Title: Homo sapiens CEACAM8 (Cell adhesion molecule CEACAM8) [P31997]

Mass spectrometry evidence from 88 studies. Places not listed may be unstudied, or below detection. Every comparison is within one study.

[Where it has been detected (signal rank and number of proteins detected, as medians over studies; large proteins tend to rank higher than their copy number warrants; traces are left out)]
* blood neutrophils — no. 170 of 3800 (9 studies, middle half 120 to 220)
* white blood cells — no. 130 of 2100 (2 studies, 100 to 150)
* vertebral bone marrow — no. 100 of 760 (1 study)
* gingival crevicular fluid (Homo sapiens with microbial community) — no. 220 of 2500 (1 study)
* urine — no. 190 of 1700 (8 studies, middle half 120 to 370)
* pelvis — no. 370 of 5400 (1 study)
* vertebra — no. 440 of 5700 (1 study)
* leukocytes — no. 240 of 880 (1 study)
* kidney stone — no. 170 of 400 (1 study)
* neutrophils — no. 470 of 2900 (5 studies, 90 to 800)
* pelvis bone marrow — no. 720 of 5500 (1 study)
* surgical drain fluid — no. 400 of 1700 (1 study)
* thrombus — no. 470 of 1800 (2 studies, 380 to 560)
* sputum — no. 500 of 1800 (3 studies, 38 to 1200)
* cerebral thrombus — no. 280 of 530 (1 study)
* vertebra bone marrow — no. 920 of 5400 (1 study)
* saliva — no. 340 of 750 (8 studies, middle half 300 to 420)
* wound fluid — no. 350 of 750 (1 study)
* skull — no. 830 of 4200 (2 studies, 620 to 1000)
* blood — no. 940 of 3400 (1 study)
* feces (microbial community with Homo sapiens) — no. 660 of 1600 (1 study)
* dental plaque (microbial community with Homo sapiens) — no. 900 of 2500 (1 study)
* spleen — no. 1000 of 3200 (1 study)
* bronchoalveolar lavage fluid (Homo sapiens with Severe acute respiratory syndrome coronavirus 2) — no. 510 of 720 (1 study)
* bronchoalveolar lavage fluid — no. 1100 of 3300 (2 studies, 1100 to 1200)
* gastric tumor tissue — no. 810 of 1500 (1 study)
* low-density neutrophils — no. 1400 of 3200 (1 study)
* melanoma tumor — no. 1300 of 2700 (1 study)
* drain fluid — no. 950 of 1500 (1 study)
* melanoma — no. 1700 of 4800 (1 study)
* NB4 cells — no. 1600 of 3800 (1 study)
* head and neck squamous cell carcinoma tumor — no. 2600 of 9200 (1 study)
* uterine fluid — no. 1400 of 2400 (1 study)
* skull bone marrow — no. 2000 of 4300 (1 study)
* metastatic pancreatic ductal adenocarcinoma tumor — no. 2700 of 7000 (1 study)
* peripheral blood AML blasts — no. 2500 of 5500 (1 study)
* peripheral blood mononuclear cells — no. 2700 of 6300 (2 studies, 2000 to 3500)
* bile duct — no. 2400 of 4600 (1 study)
* peripheral blood leukemia cells — no. 3000 of 5600 (2 studies, 2800 to 3100)
* stratum corneum — no. 2400 of 3500 (1 study)
* lung tumor — no. 3500 of 6800 (2 studies, 3300 to 3700)
* T cells — no. 2700 of 4000 (1 study)
* colon — no. 3300 of 4800 (1 study)
* liver — no. 4000 of 7000 (3 studies, 1100 to 4900)
* lung — no. 4500 of 8800 (3 studies, 1100 to 5100)
* myocardium — no. 4000 of 6000 (1 study)
* colorectal tumor — no. 5400 of 10000 (1 study)
* liver metastasis — no. 4600 of 7000 (1 study)
* pancreatic tumor — no. 4800 of 7600 (1 study)

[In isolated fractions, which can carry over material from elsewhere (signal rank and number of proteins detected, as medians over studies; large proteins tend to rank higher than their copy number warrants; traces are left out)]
* saliva, extracellular vesicles — no. 140 of 1100 (1 study)
* wastewater, soluble fraction (Homo sapiens with Sus scrofa with Gallus gallus with Bos taurus with Rattus norvegicus with Mus musculus) — no. 180 of 620 (1 study)

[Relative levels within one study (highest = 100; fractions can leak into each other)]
* Kupffer cells 100
* stromal vascular fraction 100

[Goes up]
* large extracellular vesicles isolated from blood plasma of healthy adults; 7 days storage vs immediate processing, citrate tube: 110-fold (n=3)
* colon tissue from colorectal cancer patients; colorectal cancer tumor vs adjacent normal tissue: 1.9-fold (n=45)
* immune cell-depleted cell pellets (tumor, hepatocyte and stromal cells) from liver tissue of patients with hepatocellular carcinoma; hepatocellular carcinoma tumor vs adjacent non-tumorous liver: 2.5-fold (n=29)
* full-thickness skin biopsies from leg wounds of healthy older adults; 2 days after wounding vs 1 day after wounding: 3.9-fold (n=14)
* full-thickness skin biopsies from leg wounds of healthy older adults; 7 days after wounding vs 1 day after wounding: 2.4-fold (n=14)
* sonicate fluid from arthroplasty components removed at revision surgery from people; periprosthetic joint infection vs non-infectious arthroplasty failure: 10-fold (n=24)
* postoperative abdominal drain fluid from patients after pancreatic surgery; postoperative leakage vs no leakage, day 3 after surgery: 2-fold (n=14)
* tissue-engineered human veins; reconditioning with whole blood vs decellularized: 6.9-fold (n=15)

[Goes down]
* human HL-60 clone 15 cells; sodium butyrate (0.5 mM, 5 days) vs undifferentiated: 1.5-fold (n=4)
* human HL-60 clone 15 cells; sodium butyrate plus IL-5 (5 days) vs undifferentiated: 2.2-fold (n=4)
* fresh-frozen tumour tissue from patients with liver or bile duct cancers; hepatocellular carcinoma vs intrahepatic cholangiocarcinoma on normal liver: 7.3-fold (n=6)
* sputum of adults and adolescents; primary ciliary dyskinesia vs cystic fibrosis before therapy: 2.4-fold (n=29)
* sputum of people with cystic fibrosis; ELX/TEZ/IVA treatment vs baseline before treatment: 1.7-fold (n=23)
* urine of adult people; CKD stage 3 vs healthy controls: 3.9-fold (n=6)
* urine of adult people; CKD stage 5 vs healthy controls: 11-fold (n=6)
* urine of adult people; CKD stage 5 vs CKD stage 1: 7-fold (n=9)

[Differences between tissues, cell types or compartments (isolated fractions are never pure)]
* Homo sapiens; whole adipose tissue vs stromal vascular fraction: quantified only in Stromal vascular fraction (n=7)